MAPRE3 Microtubule-associated protein RP/EB family member 3 in Homo sapiens (entries 1 to 277 of 554)

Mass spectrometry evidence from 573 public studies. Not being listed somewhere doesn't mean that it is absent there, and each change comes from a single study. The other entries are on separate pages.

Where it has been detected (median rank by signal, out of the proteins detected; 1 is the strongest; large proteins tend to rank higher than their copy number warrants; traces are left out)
- small airway | #51 of 2600 (1 study)
- honeycomb cyst airway | #64 of 3500 (1 study)
- dentate gyrus | #230 of 4900 (1 study)
- substantia nigra | #190 of 3200 (4 studies, 110 to 270)
- fibroblastic foci | #190 of 2700 (1 study)
- temporal cortex | #260 of 4800 (2 studies, 230 to 300)
- dorsolateral prefrontal cortex | #210 of 2800 (1 study)
- frontal cortex | #280 of 3500 (6 studies, 120 to 440)
- differentiated neurons | #300 of 3200 (1 study)
- neural retina | #160 of 810 (1 study)
- cerebral cortex | #410 of 5500 (5 studies, 330 to 570)
- temporal lobe | #350 of 3800 (1 study)
- hippocampus | #370 of 4100 (4 studies, 220 to 3200)
- parietal cortex | #360 of 3700 (1 study)
- iPSC-derived midbrain dopaminergic neurons | #500 of 6800 (2 studies, 410 to 590)
- iPSC-derived dopaminergic neurons | #580 of 8800 (1 study)
- middle temporal gyrus | #360 of 3200 (1 study)
- premotor cortex | #400 of 3700 (1 study)
- sensorimotor cortex | #380 of 3200 (1 study)
- occipital cortex | #420 of 3800 (1 study)
- prefrontal cortex | #280 of 1600 (3 studies, 230 to 580)
- cerebellar cortex | #270 of 1500 (1 study)
- hippocampal graft (Homo sapiens with Mus musculus) | #610 of 7600 (1 study)
- brainstem | #480 of 4000 (1 study)
- brain | #620 of 4700 (5 studies, 230 to 2100)
- white matter | #410 of 2000 (6 studies, 310 to 640)
- cerebellum | #590 of 3700 (5 studies, 460 to 680)
- retina | #620 of 4100 (2 studies, 520 to 730)
- motor cortex | #560 of 3000 (1 study)
- cortical neurons | #510 of 2200 (1 study)
- medulla oblongata | #600 of 2900 (1 study)
- induced neurons | #880 of 5900 (5 studies, 360 to 2400)
- pheochromocytoma cells | #700 of 3600 (1 study)
- nasal epithelium ALI culture | #760 of 4300 (1 study)
- midbrain organoids | #810 of 4400 (2 studies, 570 to 1100)
- MAST109 cells | #1200 of 8700 (1 study)
- nasal epithelium ALI culture (Homo sapiens with Severe acute respiratory syndrome coronavirus 2) | #840 of 4300 (1 study)
- medulloblastoma tumor | #1200 of 8300 (1 study)
- olfactory bulb | #730 of 3000 (2 studies, 590 to 870)
- cholangiocytes | #1200 of 7500 (1 study)
- KCNR cells | #1400 of 8700 (1 study)
- air-liquid interface bronchial epithelial cultures (Homo sapiens with Rhinovirus C) | #640 of 1900 (1 study)
- cultured adipocytes | #1100 of 6000 (1 study)
- pancreatic neuroendocrine neoplasm | #1200 of 7000 (1 study)
- cerebral organoids | #1200 of 6500 (6 studies, 670 to 1900)
- pancreatic β-like cell spheroids | #740 of 2400 (1 study)
- neurons | #1200 of 5800 (1 study)
- meninges | #770 of 2400 (1 study)
- skin-derived mast cells | #1100 of 4100 (1 study)
- Purkinje cells | #980 of 3400 (1 study)
- pancreatic islets | #1200 of 4700 (3 studies, 980 to 3100)
- Mast97 cells | #1700 of 8700 (1 study)
- myotubes | #1100 of 3700 (2 studies, 680 to 1500)
- brain organoids (Homo sapiens with Oropouche virus) | #1300 of 5200 (1 study)
- cortical organoids | #1300 of 4900 (4 studies, 740 to 2200)
- iPSC-derived neurons | #1500 of 6900 (5 studies, 270 to 4100)
- neuroepithelial stem cells | #1100 of 3200 (1 study)
- head and neck squamous cell carcinoma tumor | #1800 of 9200 (1 study)
- soleus muscle | #1100 of 3600 (1 study)
- paraganglioma | #1100 of 3500 (1 study)
- cortical plate | #960 of 2600 (1 study)
- SK-N-SH cells (Homo sapiens with Severe acute respiratory syndrome coronavirus 2) | #1300 of 4600 (1 study)
- pluripotent stem cell-derived neurons | #1200 of 4100 (1 study)
- germinal vesicle oocytes | #1500 of 6000 (1 study)
- neural progenitor cells | #1500 of 5700 (3 studies, 790 to 3100)
- OE19 cells | #1100 of 3200 (1 study)
- double-positive cells | #1500 of 5800 (1 study)
- iPSC-derived cardiomyocytes | #1600 of 6000 (5 studies, 1400 to 1900)
- adipocytes | #1300 of 3700 (2 studies, 960 to 1500)
- 2-cell embryo | #1600 of 6100 (1 study)
- skeletal muscle | #1200 of 3200 (7 studies, 630 to 3300)
- stem cell-derived islets | #1400 of 4700 (1 study)
- iPSC-derived astrocytes (Homo sapiens with JC polyomavirus) | #1800 of 7600 (1 study)
- A-498 cells | #1800 of 7400 (1 study)
- differentiated neural progenitor cells | #1700 of 5900 (1 study)
- fibroblasts (Homo sapiens with human cytomegalovirus) | #1800 of 6600 (1 study)
- articular chondrocytes | #1900 of 7200 (1 study)
- glioblastoma tumor | #1200 of 3100 (1 study)
- SK-N-BE(2)-C cells | #1500 of 4700 (1 study)
- glioblastoma | #1800 of 6400 (5 studies, 700 to 2200)
- ReN-derived astrocytes | #1100 of 2300 (1 study)
- iPSC-derived cortical neurons | #1700 of 5500 (2 studies, 1400 to 1900)
- lung airway cells | #880 of 1500 (1 study)
- skin fibroblasts | #2000 of 7300 (2 studies, 980 to 3000)
- left atrium | #1700 of 5300 (1 study)
- medulloblastoma | #2000 of 7700 (2 studies, 1100 to 2900)
- heart left ventricle | #1700 of 5500 (3 studies, 1200 to 3300)
- melanoma | #2000 of 7400 (2 studies, 1400 to 2600)
- high-grade glioma | #1400 of 3500 (2 studies, 1300 to 1400)
- QBI-293 cells | #2000 of 7000 (1 study)
- HaCaT cells (Homo sapiens with Human alphaherpesvirus 1) | #1800 of 5800 (1 study)
- H1299 cells | #2100 of 7300 (3 studies, 2000 to 3700)
- cardiac fibroblasts | #1500 of 3900 (1 study)
- LS180 cells | #2600 of 11000 (1 study)
- foreskin fibroblasts | #2100 of 7200 (1 study)
- LS1034 cells | #2200 of 7900 (1 study)
- iPSC-derived retinal pigment epithelium | #2200 of 7600 (1 study)
- SeAx cells | #1500 of 3500 (1 study)
- A2780 cells | #2200 of 7300 (3 studies, 1300 to 3000)
- MD55A3 cells | #2200 of 7700 (1 study)
- telencephalic organoids | #2000 of 5900 (1 study)
- HD-MB03 cells | #1700 of 4300 (2 studies, 1300 to 2100)
- BT-474 cells | #2000 of 6100 (3 studies, 1900 to 6500)
- left ventricle | #1800 of 5000 (5 studies, 1500 to 2700)
- intrahepatic cholangiocarcinoma cell lines | #1300 of 2700 (1 study)
- entorhinal cortex | #1800 of 4800 (1 study)
- right atrium | #1900 of 5200 (2 studies)
- skeletal muscle myotubes | #1500 of 3400 (2 studies, 1300 to 1800)
- LPS141 cells | #2200 of 6600 (1 study)
- oocytes | #1200 of 1900 (1 study)
- adrenal medulla | #1300 of 2400 (1 study)
- valve interstitial cells | #2400 of 7600 (1 study)
- skin organoid epidermis | #2300 of 7100 (1 study)
- Caki-2 cells | #1600 of 3300 (1 study)
- NCI-H2030 cells | #2200 of 6200 (1 study)
- colon organoids | #2400 of 7500 (1 study)
- OECM-1 cells | #2300 of 6700 (1 study)
- iPSC-derived neuronal cells | #2500 of 7600 (1 study)
- epidermis | #1500 of 2600 (1 study)
- iPSC-derived astrocytes | #2400 of 6900 (3 studies, 2000 to 4100)
- SaOS-2 cells | #2100 of 5400 (2 studies)
- WM239A cells | #2400 of 7200 (1 study)
- subcutaneous adipose tissue | #2000 of 4800 (2 studies, 1500 to 2500)
- organotypic epidermis | #2400 of 6700 (1 study)
- MRC-5 cells | #2000 of 4700 (2 studies, 1600 to 2400)
- K029A cells | #2300 of 6600 (1 study)
- cardiac organoids | #2100 of 5200 (2 studies, 1400 to 2800)
- iPSC-derived neural cells | #2700 of 8300 (1 study)
- Jurkat cells | #2600 of 8000 (4 studies, 1300 to 4200)
- TT cells | #2600 of 8100 (1 study)
- OE33 cells | #1800 of 3700 (1 study)
- MRC-5 cells (Homo sapiens with Simian adenovirus Y25 with Severe acute respiratory syndrome coronavirus 2) | #2300 of 5900 (1 study)
- BT-549 cells | #2500 of 7000 (3 studies, 1500 to 4100)
- SK-N-BE(2) cells | #2400 of 6600 (2 studies, 1900 to 3000)
- HK-2 cells (Homo sapiens with Severe acute respiratory syndrome coronavirus 2) | #2000 of 4300 (1 study)
- SH-SY5Y cells | #2600 of 7500 (11 studies, middle half 1800 to 3200)
- K562 cells | #2400 of 6500 (16 studies, middle half 1500 to 3100)
- HFF-1 cells (Homo sapiens with Monkeypox virus) | #1700 of 3000 (1 study)
- liver spheroids | #2300 of 5900 (1 study)
- granulosa cells | #2200 of 5200 (2 studies)
- U-87 MG cells | #2700 of 7900 (2 studies, 2400 to 3000)
- blood neutrophils | #2200 of 5000 (1 study)
- bone marrow mesenchymal stromal cells | #2400 of 5800 (1 study)
- synovial fibroblasts | #2400 of 6000 (1 study)
- dermal fibroblasts | #2400 of 5800 (7 studies, 1100 to 4500)
- dental pulp stem cells | #2100 of 4400 (1 study)
- HFFF-TERT fibroblasts (Homo sapiens with Vaccinia virus) | #2600 of 6900 (2 studies, 2200 to 3000)
- H1792 cells | #1700 of 2900 (1 study)
- HFFF-TERT fibroblasts (Homo sapiens with Human betaherpesvirus 5) | #2600 of 7000 (2 studies, 2600 to 2700)
- hTERT RPE-1 cells | #2700 of 7100 (3 studies, 2500 to 4400)
- fibroblasts | #2700 of 7000 (2 studies, 2200 to 3100)
- pancreatic tumor | #2900 of 8200 (2 studies, 2600 to 3200)
- lung adenocarcinoma cells | #2700 of 7100 (2 studies, 2000 to 3400)
- HEK293A cells | #2100 of 4400 (1 study)
- cancer-associated fibroblasts | #2600 of 6700 (2 studies, 1300 to 3900)
- SK-OV-3 cells | #2200 of 4900 (1 study)
- NIH:OVCAR-3 cells | #2200 of 4900 (1 study)
- A549 cells | #2700 of 7300 (16 studies, middle half 2400 to 3700)
- BE(2)-C cells | #2800 of 7400 (1 study)
- HFFF-TERT fibroblasts | #2700 of 6900 (2 studies, 2200 to 3100)
- SCC61 cells | #1800 of 3300 (1 study)
- skin | #2300 of 5100 (2 studies, 1500 to 3000)
- THP-1 macrophages (Homo sapiens with Vaccinia virus) | #2700 of 7200 (1 study)
- exocrine pancreas | #2600 of 6700 (1 study)
- ARPE-19 cells | #2600 of 6600 (2 studies, 2300 to 3000)
- frontal lobe | #1800 of 3000 (1 study)
- colorectal cancer organoids | #2600 of 6300 (2 studies, 2200 to 2900)
- U251 cells | #1900 of 3600 (1 study)
- skeletal muscle fibers | #1500 of 2200 (1 study)
- cardiac endothelial cells | #3000 of 8400 (1 study)
- heart | #2200 of 4300 (2 studies, 2100 to 2200)
- adrenal gland | #2000 of 3600 (1 study)
- blood outgrowth endothelial cells | #3000 of 8300 (1 study)
- NCI-H1975 cells | #2900 of 7900 (1 study)
- PC-3 cells | #2800 of 7200 (6 studies, 2200 to 3900)
- Panc-1 cells | #2800 of 7200 (4 studies, 2700 to 5400)
- prostate cancer organoids | #2800 of 7100 (1 study)
- JHOC-5 cells | #2400 of 5100 (1 study)
- craniopharyngioma | #2000 of 3600 (1 study)
- HCCLM3 cells | #2600 of 5800 (1 study)
- HMC3 cells | #3000 of 8200 (1 study)
- liver endothelial cells | #3100 of 8400 (1 study)
- HFF-1 cells | #2600 of 6000 (2 studies, 2000 to 3200)
- bronchoalveolar lavage fluid | #1900 of 3200 (2 studies, 810 to 3000)
- LNCaP AI cells | #2800 of 6700 (1 study)
- Caco-2 cells | #2300 of 4700 (2 studies, 1200 to 3500)
- SK-MEL-28 cells | #3500 of 11000 (1 study)
- bone marrow mesenchymal stem cells | #2900 of 7100 (1 study)
- UPMM2 cells | #1900 of 3000 (1 study)
- NCI-H660 cells | #3300 of 9500 (1 study)
- osteoblasts | #2900 of 7100 (1 study)
- ACH-3P cells | #1800 of 2600 (1 study)
- aortic endothelial cells | #3200 of 8600 (1 study)
- OMM2.5 cells | #2000 of 3400 (1 study)
- CaOV3 cells | #2500 of 5000 (1 study)
- intestinal organoid monolayers (Homo sapiens with microbial community) | #2800 of 6300 (1 study)
- perirhinal cortex | #2500 of 4900 (1 study)
- mammary epithelial and breast cancer cell lines | #2300 of 4300 (1 study)
- Capan-2 cells | #2500 of 4900 (1 study)
- kidney tubular epithelial cells | #3400 of 9200 (1 study)
- mesenchymal stem cells | #2800 of 6300 (3 studies, 2000 to 2900)
- kidney tubules | #2500 of 5000 (1 study)
- EBC-1 cells | #3000 of 7100 (1 study)
- interventricular septum | #2600 of 5400 (1 study)
- right atrial appendage | #2200 of 3900 (1 study)
- A549 cells (Homo sapiens with Influenza A virus) | #3300 of 8600 (3 studies, 2800 to 4100)
- MV4-11 cells | #3100 of 7400 (1 study)
- T47D cells | #2700 of 5800 (2 studies, 1700 to 3800)
- primary hepatocytes | #2600 of 5400 (2 studies, 2300 to 3000)
- fibroblasts (Homo sapiens with Murine respirovirus) | #3100 of 7300 (1 study)
- hepatic stellate cells | #2900 of 6400 (1 study)
- anterior lens capsule | #2700 of 5500 (1 study)
- myocardium | #2800 of 6000 (1 study)
- GP2d cells | #2900 of 6200 (1 study)
- colon | #2500 of 4800 (3 studies, 2300 to 3300)
- 1321N1 cells | #3800 of 11000 (1 study)
- U2OS cells | #3000 of 6600 (11 studies, middle half 2700 to 4200)
- LGG275 astrocytoma cells | #2700 of 5300 (1 study)
- coronary artery endothelial cells | #2600 of 4800 (2 studies, 1900 to 3200)
- HEK293T cells | #3200 of 7200 (16 studies, middle half 2300 to 3600)
- testis | #2800 of 5700 (1 study)
- lung | #3400 of 8300 (2 studies)
- SK-N-BE(2) cells (Homo sapiens with Human alphaherpesvirus 3) | #2800 of 5600 (1 study)
- MFM223 and MDA-MB-231 cells | #3200 of 6900 (1 study)
- H460 cells | #3100 of 6500 (1 study)
- NB1 cells | #3500 of 8300 (2 studies, 3100 to 3900)
- liver | #2900 of 5800 (6 studies, 2100 to 3600)
- HEK293 cells | #3200 of 7200 (21 studies, middle half 2900 to 3800)
- coronary artery smooth muscle cells | #2400 of 3800 (1 study)
- fibroblasts (Homo sapiens with Human betaherpesvirus 5) | #3200 of 6900 (1 study)
- DAOY cells | #3000 of 5900 (2 studies, 1600 to 4400)
- A375 cells | #3100 of 6200 (9 studies, middle half 2100 to 3300)
- stem cell-derived cardiomyocyte aggregates | #2500 of 4000 (1 study)
- KM12L4a cells | #2900 of 5600 (1 study)
- HFFF-TERT fibroblasts (Homo sapiens with human cytomegalovirus) | #3300 of 7300 (1 study)
- Huh7 cells (Homo sapiens with Severe acute respiratory syndrome coronavirus 2) | #2500 of 4200 (1 study)
- LNCaP cells | #3200 of 6600 (3 studies, 2300 to 3300)
- oral squamous cell carcinoma | #2700 of 4600 (1 study)
- monocyte-derived macrophages | #3000 of 5800 (3 studies, 2600 to 3600)
- MM.1S cells | #3300 of 6900 (4 studies, 1700 to 5800)
- neuroblastoma cells | #2500 of 3800 (1 study)
- patient-derived glioblastoma cells | #2600 of 4100 (1 study)
- sperm | #2800 of 5000 (3 studies, 1500 to 4300)
- intestinal epithelial cell monolayers | #3000 of 5500 (1 study)
- cardiac microtissue | #2300 of 3300 (1 study)
- OV81.2 cells | #3400 of 7200 (1 study)
- ES-2 cells | #2800 of 4800 (1 study)
- embryoid bodies | #3400 of 7200 (1 study)
- GAMG cells | #3400 of 7000 (2 studies, 3000 to 3800)
- SUM159PT cells | #3000 of 5600 (4 studies, 2700 to 3300)
- lung endothelial cells | #3700 of 8500 (1 study)
- HaCaT cells | #3700 of 8400 (3 studies, 1900 to 4000)
- NCI-H1568 cells | #3400 of 7200 (1 study)
- NBL-S cells | #2500 of 3900 (1 study)
- MCF-7 cells | #3500 of 7300 (10 studies, middle half 3000 to 4400)
- thoracic aorta | #3400 of 6800 (1 study)
- HT-1080 cells | #3300 of 6600 (2 studies, 2500 to 4200)
- placenta barrier model | #3500 of 7000 (1 study)
- OKF6/TERT1 cells | #2700 of 4100 (1 study)
- mesangial cells | #3400 of 6800 (1 study)
- rectal cancer | #2600 of 4000 (1 study)
- KURAMOCHI cells | #3000 of 5100 (1 study)
- Merkel cell carcinoma xenograft tumor (Homo sapiens with Mus musculus) | #4300 of 11000 (1 study)
- kidney tubulointerstitium | #3500 of 6800 (1 study)
- HUVEC | #3900 of 8500 (3 studies, 3000 to 4900)
- colon goblet cells | #3500 of 6800 (1 study)
- lung tumor | #3600 of 6800 (2 studies, 2600 to 4500)
- VCaP cells | #3400 of 6300 (2 studies, 2900 to 4000)
- Calu-3 cells (Homo sapiens with Severe acute respiratory syndrome coronavirus 2) | #3800 of 7500 (2 studies, 3700 to 3800)
- colorectal tumor | #4400 of 10000 (1 study)
- SK-MEL-2 cells | #3500 of 6600 (1 study)
- giant cell tumor of bone cells | #3700 of 7000 (1 study)
- transplanted colon organoids | #3600 of 6700 (1 study)
- HPAF-II cells | #3100 of 4900 (1 study)
- A549-hACE2 cells | #3600 of 6700 (1 study)
- NCI-H292 cells | #3400 of 6000 (1 study)
- MCF10A cells | #3700 of 7200 (5 studies, 1900 to 5100)